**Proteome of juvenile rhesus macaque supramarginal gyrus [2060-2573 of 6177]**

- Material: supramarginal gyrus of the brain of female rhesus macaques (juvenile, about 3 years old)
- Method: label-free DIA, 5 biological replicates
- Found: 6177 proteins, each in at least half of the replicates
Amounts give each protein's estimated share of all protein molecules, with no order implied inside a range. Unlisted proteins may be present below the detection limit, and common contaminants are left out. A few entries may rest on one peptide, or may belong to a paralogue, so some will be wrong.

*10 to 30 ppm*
- A0A1D5Q0P6
- A0A1D5Q1T0
- A0A1D5Q208
- A0A1D5Q263
- A0A1D5Q2L0
- A0A1D5Q2U9
- A0A1D5Q3R0
- A0A1D5Q422
- A0A1D5Q442
- A0A1D5Q490
- A0A1D5Q4F9
- A0A1D5Q5W8
- A0A1D5Q656
- A0A1D5Q699
- A0A1D5Q6B6 Large ribosomal subunit protein eL24
- A0A1D5Q6Q7
- A0A1D5Q736
- A0A1D5Q7S0
- A0A1D5Q8Z6
- A0A1D5Q938
- A0A1D5Q9I3
- A0A1D5QAW8
- A0A1D5QB80
- A0A1D5QED4
- A0A1D5QEF1
- A0A1D5QGZ9
- A0A1D5QH19
- A0A1D5QKB6
- A0A1D5QKU8
- A0A1D5QL47
- A0A1D5QMF5
- A0A1D5QMJ2
- A0A1D5QPX1
- A0A1D5QQM1
- A0A1D5QQW6
- A0A1D5QR02
- A0A1D5QRF0
- A0A1D5QS47
- A0A1D5QTE8
- A0A1D5QU77
- A0A1D5QV23
- A0A1D5QVI4
- A0A1D5QX89
- A0A1D5QXN2
- A0A1D5R0K1
- A0A1D5R0R4
- A0A1D5R167
- A0A1D5R1C2
- A0A1D5R289
- A0A1D5R3Z1
- A0A1D5R698
- A0A1D5R787
- A0A1D5R7B1
- A0A1D5RAI8
- A0A1D5RAT4
- A0A1D5RCT4
- A0A1D5RDD4
- A0A1D5RFU5
- A0A1D5RG16
- A0A1D5RGJ9
- A0A1D5RII2
- A0A1D5RJ46
- A0A1D5RJA5
- A0A1D5RJS8
- A0A1D5RK09
- A0A1D5RL09
- ABCE1 ATP-binding cassette sub-family E member 1 [F7GPG0]
- ABTB3 Ankyrin repeat- and BTB/POZ domain-containing protein 3 [F6RN43]
- ACACA Acetyl-CoA carboxylase 1 [F7H9H7]
- ACADS Short-chain specific acyl-CoA dehydrogenase, mitochondrial [F6TRA8]
- ACSS1 Acetyl-coenzyme A synthetase [H9G0U1]
- ACTR10 Actin-related protein 10 [H9FX46]
- ACY1 Aminoacylase-1 [H9EWL7]
- ADGRB2 Adhesion G protein-coupled receptor B2 [A0A1D5QJ19]
- ADISSP Adipose-secreted signaling protein [F7HNY8]
- AFDN Afadin [F7HG05]
- AIP peptidylprolyl isomerase [F7H7B6]
- AKAP5 A-kinase anchoring protein 5 [A0A1D5QW76]
- ALDH1B1 aldehyde dehydrogenase (NAD(+)) [F7H5N9]
- ANK2 Ankyrin 2 [F7H4E2]
- ANKFY1 Rabankyrin-5 [A0A1D5QTD3]
- ANLN Anillin [H9ZAB2]
- ANXA4 Annexin [A0A1D5R5Q6]
- AP3B1 AP-3 complex subunit beta [H9G140]
- APOA2 Apolipoprotein A-II [F6SD23]
- ARFGAP2 ADP-ribosylation factor GTPase-activating protein 2 [A0A1D5Q9W7]
- ARHGAP39 Rho GTPase-activating protein 39 [H9G054]
- ARL15 ADP-ribosylation factor-like protein 15 [H9ESN0]
- ARPIN Arpin [A0A1D5RGH7]
- ASAP1 ArfGAP with SH3 domain, ankyrin repeat and PH domain 1 [A0A1D5Q4B3]
- ATG3 Ubiquitin-like-conjugating enzyme ATG3 [F7D7B0]
- ATP1B3 Sodium/potassium-transporting ATPase subunit beta [F6WUB1]
- B2M Beta-2-microglobulin [C1KJY1]
- BABAM1 BRISC and BRCA1-A complex member 1 [F6SMG8]
- BANF1 Barrier-to-autointegration factor [F6T830]
- BCAM Basal cell adhesion molecule [H9Z2N4]
- BCKDHB 3-methyl-2-oxobutanoate dehydrogenase (2-methylpropanoyl-transferring) [F6QJG4]
- BCL2L13 BCL2 like 13 [A0A1D5Q3M3]
- BCLAF1 BCL2 associated transcription factor 1 [F6S8W4]
- BCR Breakpoint cluster region protein isoform 1 [H9F8K9]
- BOLA1 BolA-like protein 1 [F7FGU2]
- BPGM Phosphoglycerate mutase [I0FUG9]
- C12orf53 PILR alpha associated neural protein [F6PRP7]
- C1H1orf21 Chromosome 1 C1orf21 homolog [G7MF30]
- C1QC Complement C1q C chain [F7HEL0]
- C6orf154 Leucine-rich repeat-containing protein 73 [F7FAD3]
- CA1 Carbonic anhydrase [F7CLQ5]
- CACNA2D2 Calcium voltage-gated channel auxiliary subunit alpha2delta 2 [F7F5S9]
- CACNA2D3 Calcium voltage-gated channel auxiliary subunit alpha2delta 3 [A0A1D5R406]
- CADPS2 Calcium dependent secretion activator 2 [F7FAL2]
- CALB2 Calretinin [G7NQP7]
- CALD1 Caldesmon 1 [F7H4M4]
- CAMSAP3 Calmodulin-regulated spectrin-associated protein 3 isoform 2 [I2CXE6]
- CAPN2 Calpain-2 catalytic subunit [A0A1D5QV13]
- CAPRIN1 Caprin-1 isoform 2 [H9ELV0]
- CBX1 Chromobox 1 [F7GRX5]
- CCDC136 Coiled-coil domain containing 136 [F6YR17]
- CCDC6 Coiled-coil domain containing 6 [A0A1D5RKH8]
- CCNY Cyclin Y [I0FLH7]
- CD99L2 CD99 antigen-like protein 2 [H9ZE70]
- CDKL5 Cyclin-dependent kinase-like 5 [A0A1D5RJM3]
- CELF4 CUGBP Elav-like family member 4 [F7F8E1]
- CEP170 Centrosomal protein 170 [F6R8Z2]
- CES1 Carboxylic ester hydrolase [I2CTV6]
- CHDH Choline dehydrogenase [F6SIV5]
- CHGA Chromogranin-A [F6RAA1]
- CHMP5 Charged multivesicular body protein 5 [A0A1D5Q4W1]
- CIAPIN1 Anamorsin [H9FXF1]
- CLINT1 Clathrin interactor 1 [F7B3Z0]
- CLNS1A Methylosome subunit pICln [A0A1D5QSS3]
- CLPP ATP-dependent Clp protease proteolytic subunit [F6YQ20]
- CLUH Clustered mitochondria protein homolog [A0A1D5QEG3]
- CNN2 Calponin [H9FMM8]
- COL4A2 Collagen type IV alpha 2 chain [F6X897]
- COPG1 Coatomer subunit gamma [F6Z238]
- COQ3 Ubiquinone biosynthesis O-methyltransferase, mitochondrial [G7MPZ2]
- COX1 Cytochrome c oxidase subunit 1 [A0A088CEX3]
- CPSF6 Cleavage and polyadenylation specificity factor subunit 6 [A0A1D5R0C8]
- CPSF7 Cleavage and polyadenylation specificity factor subunit 7 [A0A1D5QDE6]
- CPT1A Carnitine O-palmitoyltransferase 1, liver isoform [F7GJ40]
- CRELD1 protein disulfide-isomerase [F7GW64]
- CRTAC1 Cartilage acidic protein 1 [A0A1D5R323]
- CRYZ Quinone oxidoreductase [H9FQ79]
- CRYZL1 Quinone oxidoreductase-like protein 1 [H9G2N8]
- CSNK1G3 non-specific serine/threonine protein kinase [F7H415]
- CSNK2A2 Casein kinase II subunit alpha [H9ENR6]
- CYB5A Cytochrome b5 [A0A1D5Q2B7]
- CYLD Ubiquitin carboxyl-terminal hydrolase CYLD [F6VMX6]
- CYP46A1 Cholesterol 24-hydroxylase [H9F9I0]
- DDHD2 DDHD domain containing 2 [G7MZ47]
- DDX19A RNA helicase [F6RXY4]
- DHRS1 Dehydrogenase/reductase SDR family member 1 [F6TF03]
- DHX30 ATP-dependent RNA helicase DHX30 [H9ENU3]
- DIP2B Disco interacting B [G7N6Z1]
- DLGAP4 DLG associated protein 4 [F7GF82]
- DNAH10 Dynein axonemal heavy chain 10 [F7HJR8]
- DPP3 Dipeptidyl peptidase 3 [G7NC55]
- DUT Deoxyuridine 5'-triphosphate nucleotidohydrolase [H9FQV9]
- EEA1 Early endosome antigen 1 [A0A1D5RFK5]
- EFR3B Protein EFR3 homolog B [H9FRJ3]
- EGK_00344 Basement membrane-specific heparan sulfate proteoglycan core protein [G7MHF2]
- EGK_00864 Hyaluronan/mRNA-binding protein domain-containing protein [G7MHJ1]
- EGK_01003 Glycogen debranching enzyme [G7MI51]
- EGK_01019 G-protein coupled receptors family 1 profile domain-containing protein [F7EUN9]
- EGK_04494 Sodium channel protein [G7N878]
- EGK_05904 Large ribosomal subunit protein bL21m [G7NBU8]
- EGK_06155 Transmembrane protein 132A [G7ND27]
- EGK_06487 Eukaryotic translation initiation factor 4 gamma 2 [G7NDX2]
- EGK_06850 Guanylate cyclase soluble subunit alpha-2 [G7NBS9]
- EGK_07119 Isobutyryl-CoA dehydrogenase, mitochondrial [G7ND70]
- EGK_07387 Tenascin [G7NG34]
- EGK_08755 Cytochrome c oxidase assembly factor 3 [G7NIN2]
- EGK_10413 Peptidyl-prolyl cis-trans isomerase [G7NLF2]
- EGK_10803 Rho GTPase-activating protein 35 [G7NN17]
- EGK_10960 Ig-like domain-containing protein [G7NME5]
- EGK_11226 Oxygen-dependent coproporphyrinogen-III oxidase, mitochondrial [G7MK07]
- EGK_11856 Methylcrotonoyl-CoA carboxylase subunit alpha, mitochondrial [G7MJ71]
- EGK_12556 GP-PDE domain-containing protein [F6XJZ4]
- EGK_12750 T-cell immunomodulatory protein [G7NP90]
- EGK_12823 Ubiquinone biosynthesis protein [G7NPU6]
- EGK_12957 Peptidase S1 domain-containing protein [G7NQN4]
- EGK_13191 1-acyl-sn-glycerol-3-phosphate acyltransferase gamma [G7MMI0]
- EGK_13603 sn-1-specific diacylglycerol lipase ABHD11 [G7MP07]
- EGK_13875 40S ribosomal protein S17 [G7MLQ7]
- EGK_14674 Small ribosomal subunit protein mS40 [G7MRF5]
- EGK_14775 (3R)-3-hydroxyacyl-CoA dehydrogenase [G7MRP4]
- EGK_14986 Methylmalonyl-CoA mutase, mitochondrial [G7MPJ0]
- EGK_16177 Fibrinogen gamma chain [F6UYY8]
- EGK_16644 Ras-specific guanine nucleotide-releasing factor 2 [G7MV64]
- EGK_18241 Reticulon [G7MY19]
- EGK_18338 Tetratricopeptide repeat protein 9A [G7MYK0]
- EGK_19729 ubiquitinyl hydrolase 1 [G7N259]
- EGK_20314 SH3 domain-containing kinase-binding protein 1 [G7NSC9]
- EGK_20888 Cullin-4B [G7NRB7]
- EIF3B Eukaryotic translation initiation factor 3 subunit B [F6RP77]
- EIF3F Eukaryotic translation initiation factor 3 subunit F [F6V6M4]
- EIF4G3 Eukaryotic translation initiation factor 4 gamma 3 [A0A1D5QF97]
- EIF6 Eukaryotic translation initiation factor 6 [G7N4Z7]
- ELFN2 Extracellular leucine rich repeat and fibronectin type III domain containing 2 [F6QTS4]
- ELP5 Elongator complex protein 5 [F7CZW6]
- ENPP6 Glycerophosphocholine cholinephosphodiesterase ENPP6 [F7AIZ5]
- EP300 histone acetyltransferase [A0A1D5QCQ3]
- EPHA4 receptor protein-tyrosine kinase [G7N911]
- EPHB1 Ephrin type-B receptor 1 [A0A1D5QF63]
- EPHX2 Bifunctional epoxide hydrolase 2 [H9FR42]
- ERGIC1 Endoplasmic reticulum-Golgi intermediate compartment protein [F6V773]
- ERICH4 2-oxoisovalerate dehydrogenase subunit alpha [F6Z1E5]
- ERO1A ERO1-like protein alpha [A0A1D5QIC4]
- ETHE1 Persulfide dioxygenase ETHE1, mitochondrial [G7NM78]
- EXOC1 Exocyst complex component 1 [F7F541]
- EXOC2 Exocyst complex component 2 [H9ES04]
- EXOC8 Exocyst complex component 8 [F7BWL3]
- F6PP78
- F6QAL8
- F6QL03
- F6QN17
- F6QPG9
- F6RVB4
- F6SQZ8
- F6T381
- F6U3G9
- F6U8Z4
- F6UMF0
- F6W4A3
- F6W8T6
- F6WLV7
- F6WYP5
- F6X927
- F6YMX6
- F6YRS3 Ku domain-containing protein
- F7A2P7 40-kDa huntingtin-associated protein
- F7B2E3
- F7BKZ5
- F7CM14
- F7CNH3
- F7D7L3 Ig-like domain-containing protein
- F7D7T3
- F7DKI0 Ig-like domain-containing protein
- F7DKI5
- F7DWN8 Isochorismatase domain containing 2
- F7ESL0
- F7ESV5
- F7FEL4
- F7FET2
- F7FFN3
- F7FVD5
- F7G9T2
- F7GVL8
- F7HGX9
- F7HSA4
- F7HTP1
- FAM171B Family with sequence similarity 171 member B [F7D3A4]
- FAM98A Family with sequence similarity 98 member A [F7BNZ9]
- FAM98B Family with sequence similarity 98 member B [A0A1D5Q0V2]
- FBLL1 Fibrillarin like 1 [F7ED78]
- FBXO41 F-box only protein 41 [A0A1D5R6L2]
- FDPS Farnesyl pyrophosphate synthase [F7FI27]
- FECH Ferrochelatase [A0A1D5R8B8]
- FGF1 Multifunctional fusion protein [F7E243]
- FGFR1OP2 FGFR1 onco partner 2 [H9EN32]
- FKBP3 peptidylprolyl isomerase [A0A1D5RJL3]
- FLNA Filamin A [F7GCM2]
- FMNL2 Formin like 2 [A0A1D5RIP6]
- FN3KRP protein-ribulosamine 3-kinase [F7FYS5]
- FXR2 FMR1 autosomal homolog 2 [F6ZDG6]
- G6PD Glucose-6-phosphate 1-dehydrogenase [F7HRU0]
- G7MJ16
- G7MQY5
- G7MVQ3
- G7N9A1
- GALE UDP-glucose 4-epimerase [H9EVN6]
- GAMT Guanidinoacetate N-methyltransferase [H9EWR2]
- GATB Glutamyl-tRNA(Gln) amidotransferase subunit B, mitochondrial [F7GP33]
- GFM1 Elongation factor G, mitochondrial [F6UJH2]
- GFUS GDP-L-fucose synthase [F7FLX2]
- GLMN Glomulin, FKBP associated protein [F6ST95]
- GNG5 Guanine nucleotide-binding protein subunit gamma [F6XHP0]
- GNL2 Nucleolar GTP-binding protein 2 [F6VCJ0]
- GNPAT Dihydroxyacetone phosphate acyltransferase [F6VSZ9]
- GNPDA1 Glucosamine-6-phosphate isomerase [G7MVC5]
- GPC1 Glypican-1 [H9EWH5]
- GPCPD1 Glycerophosphocholine phosphodiesterase GPCPD1 [G7N2X2]
- GRIN2B Glutamate receptor [F6T8S6]
- GRIN2C Glutamate receptor [F6TWJ2]
- GRIPAP1 GRIP1 associated protein 1 [G7NR85]
- GRSF1 G-rich sequence factor 1 [F6X6F5]
- GSTK1 Glutathione S-transferase kappa [H9FU45]
- H9Z595
- HDAC11 Histone deacetylase 11 [A0A1D5QGQ7]
- HDGF Heparin binding growth factor [H9EWD6]
- HDHD3 Haloacid dehalogenase-like hydrolase domain-containing protein 3 [F7GY57]
- HECW1 HECT-type E3 ubiquitin transferase [F6RAK3]
- HIF1AN Hypoxia-inducible factor 1-alpha inhibitor [F7H440]
- I2CVM6
- IAH1 Isoamyl acetate-hydrolyzing esterase 1 homolog [F7EV90]
- IGSF9B Protein turtle homolog B [F7E6K7]
- INPP5A inositol-polyphosphate 5-phosphatase [H9FU21]
- INTS13 Cell cycle regulator Mat89Bb homolog [H9FX01]
- ISCA1 Iron-sulfur cluster assembly 1 homolog, mitochondrial [F7FEI1]
- ISCA2 Iron-sulfur cluster assembly 2 homolog, mitochondrial [H9EW17]
- ITPA Inosine triphosphate pyrophosphatase [F6QR76]
- JAM2 Junctional adhesion molecule B [H9EQL7]
- KATNAL1 Multifunctional fusion protein [F6Y7A7]
- KCNC1 Potassium voltage-gated channel subfamily C member 1 [F7GWN3]
- KCTD8 Potassium channel tetramerization domain containing 8 [F7EWZ5]
- KIF3A Kinesin-like protein [F7BR30]
- KIF5B Kinesin-like protein [F6TKP6]
- LAMTOR1 Ragulator complex protein LAMTOR1 [F6V8N1]
- LAMTOR3 Ragulator complex protein LAMTOR3 [G7MTI2]
- LIMCH1 LIM and calponin homology domains-containing protein 1 isoform a [I2CTG1]
- LMAN2 Lectin, mannose binding 2 [F7FQ55]
- LOC714226 Uncharacterized protein [A0A1D5QBZ2]
- LOC715687 Phosphoserine phosphatase [A0A1D5Q3B0]
- LSM6 U6 snRNA-associated Sm-like protein LSm6 [F7GFC7]
- LYRM4 LYR motif-containing protein 4 isoform 1 [H9FMX8]
- LYSMD2 LysM and putative peptidoglycan-binding domain-containing protein 2 [H9FSH5]
- MAP1S Microtubule-associated protein 1S [F7GCT2]
- MAP4K5 Mitogen-activated protein kinase kinase kinase kinase [A0A1D5RHE9]
- MBNL2 Muscleblind like splicing regulator 2 [G7NJI6]
- MCEE Methylmalonyl-CoA epimerase, mitochondrial [A0A1D5Q5W4]
- ME2 Malic enzyme [A0A1D5Q5Y2]
- MECR Enoyl-[acyl-carrier-protein] reductase, mitochondrial [F6RDJ9]
- MEGF8 Multiple epidermal growth factor-like domains protein 8 [A0A1D5Q4R5]
- MFN1 Mitofusin 1 [F6ZJ43]
- MICAL3 F-actin monooxygenase [A0A1D5Q5P4]
- MLEC Malectin [F7HJM2]
- MMAB Corrinoid adenosyltransferase MMAB [H9F426]
- MPDU1 Mannose-P-dolichol utilization defect 1 protein [F6ZDI5]
- MRPL17 Large ribosomal subunit protein bL17m [G7NE03]
- MRPS23 Small ribosomal subunit protein mS23 [F7FWQ8]
- MTCL1 Microtubule crosslinking factor 1 [A0A1D5QIC8]
- MTMR2 Phosphatidylinositol-3,5-bisphosphate 3-phosphatase MTMR2 [F6W5A0]
- MTSS1L MTSS1-like protein [H9G1T6]
- MVD Diphosphomevalonate decarboxylase [F7D4H8]
- NAA15 N-alpha-acetyltransferase 15, NatA auxiliary subunit [I0FGK4]
- NAT14 Probable N-acetyltransferase 14 [H9EZE1]
- ND4 NADH-ubiquinone oxidoreductase chain 4 [A0A088CEA3]
- NDEL1 Nuclear distribution protein nudE-like 1 [F6T3W7]
- NDUFAF3 NADH dehydrogenase [ubiquinone] 1 alpha subcomplex assembly factor 3 [F6VXY8]
- NDUFAF4 NADH dehydrogenase [ubiquinone] 1 alpha subcomplex assembly factor 4 [F6ZAR5]
- NECAB1 N-terminal EF-hand calcium-binding protein 1 [F7AAL1]
- NECAB2 N-terminal EF-hand calcium-binding protein 2 [I2CUC4]
- NEDD4L E3 ubiquitin-protein ligase NEDD4-like [A0A1D5Q099]
- NFS1 Cysteine desulfurase [H9ZF22]
- NID1 Nidogen-1 [F7DF16]
- NISCH Nischarin [F6WDW8]
- NOL3 Nucleolar protein 3 [F6UJ43]
- NTNG2 Netrin-G2 [F6X035]
- NUCB1 Nucleobindin-1 [F6ZVE3]
- NUDT5 ADP-sugar pyrophosphatase [A0A1D5Q9Q5]
- NUP133 Nucleoporin 133 [F6SAY2]
- OAS3 2'-5'-oligoadenylate synthase 3 [A0A1D5Q3B6]
- OPA3 Optic atrophy 3 protein isoform b [I2CXP2]
- OSBPL2 Oxysterol-binding protein [A0A1D5Q562]
- OXSR1 Serine/threonine-protein kinase OSR1 [A0A1D5R0F4]
- PABPC4 Polyadenylate-binding protein [F6QKA5]
- PABPC5 Polyadenylate-binding protein 5 [H9FA41]
- PAICS Bifunctional phosphoribosylaminoimidazole carboxylase/phosphoribosylaminoimidazole succinocarboxamide synthetase [F7GPV6]
- PAK2 non-specific serine/threonine protein kinase [F7GWI2]
- PALM2AKAP2 PALM2 and AKAP2 fusion [F7C0F7]
- PAM Peptidylglycine alpha-amidating monooxygenase [F7BDW8]
- PCCA Propionyl-CoA carboxylase alpha chain, mitochondrial [A0A1D5Q3G9]
- PCDH7 Protocadherin-7 isoform c [H9F8D3]
- PDE12 2',5'-phosphodiesterase 12 [F6ZR60]
- PDE6D Retinal rod rhodopsin-sensitive cGMP 3',5'-cyclic phosphodiesterase subunit delta [F7BMR1]
- PDK2 Protein-serine/threonine kinase [F7GTZ6]
- PELO Protein pelota homolog [F7GLR6]
- PEX11B Peroxisomal biosis factor 11 beta [F7GPR9]
- PGAP1 GPI inositol-deacylase [H9EWD8]
- PHACTR1 Phosphatase and actin regulator [F7GDH6]
- PHPT1 14 kDa phosphohistidine phosphatase [H9ER03]
- PICALM Phosphatidylinositol-binding clathrin assembly protein [F7B1V4]
- PIP4K2C Phosphatidylinositol 5-phosphate 4-kinase type-2 gamma [F6R9Q5]
- PLCL2 Phosphoinositide phospholipase C [F7GVF8]
- PLEKHA6 Pleckstrin homology domain containing A6 [A0A1D5RDE6]
- PNMAL2 PNMA-like protein 2 [H9FXL6]
- PNPT1 Polyribonucleotide nucleotidyltransferase 1, mitochondrial [H9G191]
- PPCS Phosphopantothenate--cysteine ligase [F6ZGL8]
- PPP1R1B Protein phosphatase 1 regulatory subunit 1B [F7CTZ0]
- PPP1R2 Protein phosphatase 1 regulatory inhibitor subunit 2 [F6T1H7]
- PPP6C Serine/threonine-protein phosphatase [A0A1D5QED9]
- PRC1 Vacuolar protein sorting-associated protein 33B [G7MVZ5]
- PREB Prolactin regulatory element-binding protein [F6PQ58]
- PRKAA1 5'-AMP-activated protein kinase catalytic subunit alpha-1 [F7HR71]
- PRKAR1A cAMP-dependent protein kinase type I-alpha regulatory subunit [F6WM87]
- PRKAR1B Protein kinase cAMP-dependent type I regulatory subunit beta [H9FX11]
- PRPSAP1 Phosphoribosyl pyrophosphate synthase-associated protein 1 [G7NGX7]
- PRR36 Proline rich 36 [F7AVI8]
- PSMC6 26S proteasome regulatory subunit 10B [H9FXF5]
- PSMD12 26S proteasome non-ATPase regulatory subunit 12 [F6UPJ2]
- PSMD13 26S proteasome non-ATPase regulatory subunit 13 [H9FXJ0]
- PSMF1 Proteasome inhibitor PI31 subunit [G7N2Q4]
- PTBP2 Polypyrimidine tract-binding protein 2 [H9FXV6]
- PTGES2 Prostaglandin E synthase 2 [F7HPE9]
- PTGR2 Prostaglandin reductase 2 [A0A1D5QJB2]
- PYGL Alpha-1,4 glucan phosphorylase [A0A1D5R480]
- Q8WMG6 Neuroligin 2
- QARS1 Glutamine--tRNA ligase [A0A1D5QUA8]
- QKI KH domain-containing RNA-binding protein QKI [I2CYY5]
- RAB11FIP5 Rab11 family-interacting protein 5 [H9FSR0]
- RAB12 Ras-related protein Rab-12 [I0FPU8]
- RAB23 Ras-related protein Rab-23 [F7GNA6]
- RAB3B Ras-related protein Rab-3 [F7APB8]
- RAB3GAP1 Rab3 GTPase-activating protein catalytic subunit [F7G2M3]
- RAB9A small monomeric GTPase [F6Z6I1]
- RABGGTB Geranylgeranyl transferase type II subunit beta [A0A1D5QBT0]
- RAC3 small monomeric GTPase [H9EQ53]
- RALY RALY heteroous nuclear ribonucleoprotein [F7EG42]
- RAP1A small monomeric GTPase [F7GH95]
- RAPGEF2 Rap guanine nucleotide exchange factor 2 [G7MS85]
- RAPGEF4 Rap guanine nucleotide exchange factor 4 [F7H9Y9]
- RB1CC1 RB1-inducible coiled-coil protein 1 [A0A1D5QD68]
- RBFOX1 RNA binding protein fox-1 homolog 1 [A0A1D5Q505]
- RDH12 NADP-retinol dehydrogenase [F7C217]
- RETREG2 Reticulophagy regulator family member 2 [F6RA11]
- RIMBP2 RIMS-binding protein 2 [F7FBQ7]
- RIMS3 Regulating synaptic membrane exocytosis 3 [F6VN04]
- RLBP1 Retinaldehyde-binding protein 1 [F7BIL0]
- RLTPR Leucine-rich repeat-containing protein 16C [H9FFB5]
- RMDN1 Regulator of microtubule dynamics protein 1 [A0A1D5RC37]
- RNF126 E3 ubiquitin-protein ligase RNF126 [A0A1D5RL18]
- RPS6KA2 Ribosomal protein S6 kinase [A0A1D5QGV7]
- RUVBL2 RuvB-like helicase [F6ZUY6]
- S100A13 Protein S100-A13 [G7MDR8]
- SARS2 Serine--tRNA ligase, mitochondrial [H9EXI9]
- SCD5 Stearoyl-CoA desaturase 5 [F6TFW3]
- SCG3 Secretogranin-3 [F7HMQ6]
- SCO1 Protein SCO1 homolog, mitochondrial [F6SYX2]
- SEC14L2 SEC14 like lipid binding 2 [F7HAA2]
- SEC24C SEC24 homolog C, COPII coat complex component [F7F6F3]
- SELENOH Selenoprotein H [F7HSQ4]
- SERINC1 Serine incorporator 1 [F6PRH2]
- SERPINB1 Leukocyte elastase inhibitor [A0A1D5RIS2]
- SERPINB9 Serpin B9 [F7HA35]
- SFXN4 Sideroflexin-4 [H9FPQ8]
- SHC3 SHC-transforming protein 3 [F6W915]
- SHMT2 Serine hydroxymethyltransferase [A0A1D5RKP0]
- SIAE Sialate O-acetylesterase [F6THI3]
- SIRT5 NAD-dependent protein deacylase sirtuin-5, mitochondrial [F7EZ68]
- SLC16A1 Monocarboxylate transporter 1 [F7HQX2]
- SLC22A23 Solute carrier family 22 member 23 [A0A1D5Q4K7]
- SLC25A23 Mitochondrial adenyl nucleotide antiporter SLC25A23 [F6WKD1]
- SLC25A25 Solute carrier family 25 member 25 [F7EIL8]
- SLC25A27 Mitochondrial uncoupling protein 4 [F6QG76]
- SLC2A13 Proton myo-inositol cotransporter [F6T0L4]
- SLC30A1 Uncharacterized protein [F6TFE8]
- SLC8A3 Solute carrier family 8 member A3 [F7HMP6]
- SMURF1 HECT-type E3 ubiquitin transferase [F7HPB0]
- SNAP29 Synaptosomal-associated protein 29 [F6UFJ7]
- SNRPB Small nuclear ribonucleoprotein-associated protein [A0A1D5Q2L1]
- SORT1 Sortilin [I0FU27]
- SPAG9 C-Jun-amino-terminal kinase-interacting protein 4 [H9FCH9]
- SPARCL1 SPARC-like protein 1 [F6R2E7]
- SPINT2 Kunitz-type protease inhibitor 2 [F6UFK3]
- SRPK2 SRSF protein kinase 2 [H9FYW3]
- SSR1 Translocon-associated protein subunit alpha [F6UGF5]
- STAM2 Signal transducing adaptor molecule 2 [F7B1Q8]
- STRN3 Striatin-3 [F7C5Q4]
- STT3B Dolichyl-diphosphooligosaccharide--protein glycosyltransferase subunit STT3B [F6UAJ8]
- STX6 Syntaxin 6 [A0A1D5QLN2]
- SURF4 Surfeit locus protein 4 [F6Z001]
- SYNRG Synergin gamma [A0A1D5RGZ9]
- TANC2 Tetratricopeptide repeat, ankyrin repeat and coiled-coil containing 2 [F6Z3C1]
- TBC1D13 TBC1 domain family member 13 [F7FG25]
- TCEAL6 Transcription elongation factor A like 6 [F6V1R2]
- THRAP3 Thyroid hormone receptor associated protein 3 [F7GNF6]
- TIMM22 Mitochondrial import inner membrane translocase subunit TIM22 [A0A1D5RF95]
- TJP1 Zona occludens protein 1 [A0A1D5QHY2]
- TJP2 Tight junction protein 2 [A0A1D5Q924]
- TLN1 Talin 1 [F7HL22]
- TM9SF2 Transmembrane 9 superfamily member [G7NJJ2]
- TMCO1 Calcium load-activated calcium channel [H9YVU9]
- TMED9 Transmembrane emp24 domain-containing protein 9 [F6WAB3]
- TMEM121B Transmembrane protein 121B [F6Z8D2]
- TMEM126A Transmembrane protein 126A [F6W686]
- TMEM178B Transmembrane protein 178B [A0A1D5RKN8]
- TMEM35A Novel acetylcholine receptor chaperone [G7NSG4]
- TMEM97 Transmembrane protein 97 [G7NGI6]
- TMX3 Protein disulfide-isomerase TMX3 [A0A1D5QES2]
- TNLG8A CD70 antigen [A0A0U5EM75]
- TRAPPC1 Potassium voltage-gated channel subfamily A regulatory beta subunit 3 [F6Z280]
- TRAPPC4 Trafficking protein particle complex subunit [H9EPR2]
- TRAPPC5 Trafficking protein particle complex subunit 5 [G7NN93]
- TRIM9 E3 ubiquitin-protein ligase TRIM9 [F7GMN8]
- TRIP10 Thyroid hormone receptor interactor 10 [F7E5U8]
- TRNT1 CCA tRNA nucleotidyltransferase 1, mitochondrial [F7DSQ6]
- TROVE2 RNA-binding protein RO60 [G7MF11]
- TSG101 Tumor susceptibility 101 [F7GPU5]
- TSPAN3 Tetraspanin [A0A1D5Q7T5]
- TTC3 E3 ubiquitin-protein ligase TTC3 [F6V479]
- TTC7B Tetratricopeptide repeat protein 7B [F6YUK1]
- UBA3 NEDD8-activating enzyme E1 catalytic subunit [F7FCV2]
- UBA6 Ubiquitin-like modifier-activating enzyme 6 [F7GVQ5]
- UBAP2L Ubiquitin associated protein 2 like [F7GRU3]
- UBE2Z Ubiquitin-conjugating enzyme E2 Z [H9F923]
- UBE3A Ubiquitin-protein ligase E3A [A0A1D5QFU7]
- UBFD1 Ubiquitin domain-containing protein UBFD1 [F7AF69]
- UBL4A Ubiquitin like 4A [F7FHB2]
- UBXN4 UBX domain-containing protein 4 [F6V7D5]
- UCHL5 ubiquitinyl hydrolase 1 [F7AQA8]
- UFC1 Ubiquitin-fold modifier-conjugating enzyme 1 [H9ELX9]
- UFD1 Ubiquitin recognition factor in ER associated degradation 1 [F6SHL7]
- UGGT1 UDP-glucose ceramide glucosyltransferase-like 1 [F7DV55]
- UNC13B Unc-13 homolog B [A0A1D5QTI9]
- UPF1 Regulator of nonsense transcripts 1 [A0A1D5Q6X2]
- USP15 Ubiquitin carboxyl-terminal hydrolase [F6QY64]
- VPS11 Vacuolar protein sorting-associated protein 11 homolog [A0A1D5QXQ3]
- VPS16 Vacuolar protein sorting-associated protein 16 homolog [F7CSJ5]
- VTI1B Vesicle transport through interaction with t-SNAREs 1B [F7C233]
- WDFY1 WD repeat and FYVE domain-containing protein 1 [G7N920]
- WDR44 WD repeat-containing protein 44 [F7D2J0]
- WDR48 WD repeat-containing protein 48 [F6TZN2]
- WNK2 non-specific serine/threonine protein kinase [F6RC61]
- XPO5 Exportin-5 [F6WAH0]